# Galactosamine

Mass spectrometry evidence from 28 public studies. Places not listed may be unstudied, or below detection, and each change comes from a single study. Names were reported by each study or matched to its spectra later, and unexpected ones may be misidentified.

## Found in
- blood serum (Homo sapiens); 3 studies
- feces (Homo sapiens); 2 studies
- liver (Mus musculus); 2 studies
- whole animal (Aphaenogaster picea); 1 study
- blood plasma (Capra hircus); 1 study
- milk (Capra hircus); 1 study
- pancreas (Homo sapiens); 1 study
- blood plasma (Homo sapiens); 1 study
- BeWo cells (Homo sapiens); 1 study
- urine (Homo sapiens); 1 study
- iPSC-derived neural progenitor cells (Homo sapiens); 1 study
- iPSC-derived forebrain neurons (Homo sapiens); 1 study
- pupa (Megachile rotundata); 1 study
- blood plasma (Mus musculus); 1 study
- kidney (Mus musculus); 1 study
- cecal contents (Mus musculus); 1 study
- cecal contents (Mus musculus with Eggerthella lenta); 1 study
- large intestine contents (Mus musculus); 1 study
- large intestine contents (Mus musculus with Eggerthella lenta); 1 study
- small intestine contents (Mus musculus); 1 study
- small intestine contents (Mus musculus with Eggerthella lenta); 1 study
- hippocampus (Mus musculus); 1 study
- cortex (Mus musculus); 1 study
- dorsal vagal complex (Mus musculus); 1 study
- blood serum (Mus musculus); 1 study
- cultured cells (Sinorhizobium meliloti); 1 study
- blood plasma (Tamiasciurus hudsonicus); 1 study
- small intestine lumen (microbial community with Homo sapiens); 1 study
- stool (microbial community with Homo sapiens); 1 study

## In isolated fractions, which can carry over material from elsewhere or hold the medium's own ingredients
- leaf, apoplastic fluid (Arabidopsis thaliana); 1 study
- CAR-T cells, culture medium (Homo sapiens); 1 study
- lymphoblastoid cell lines, culture medium (Homo sapiens); 1 study
- neural progenitor cells, culture medium (Homo sapiens); 1 study

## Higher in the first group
- cells of Staphylococcus aureus hVISA strain MM66 | VISA mutant 2 vs parent strain MM66 | quantified only in VISA2 (n=3)
- cells of Staphylococcus aureus hVISA strain MM66 | VISA mutant 3 vs parent strain MM66 | quantified only in VISA3 (n=3)
- liver of adult male and female C57BL/6J mice | high-fat diet vs normal chow diet | 2.1× (n=39)

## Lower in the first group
- culture medium conditioned by mouse non-small-cell lung cancer tumor-derived cell lines | PolG D256A mutant vs wild-type PolG tumor-derived cell lines | 2.5× (n=4)
- iPSC-derived forebrain excitatory neurons differentiated in culture for 4 weeks | Fragile X syndrome vs CRISPR-corrected isogenic control | 1.8× (n=5)
- liver of adult male and female C57BL/6J mice | high-fat diet with 1.5% BHA vs high-fat diet alone | 2× (n=14)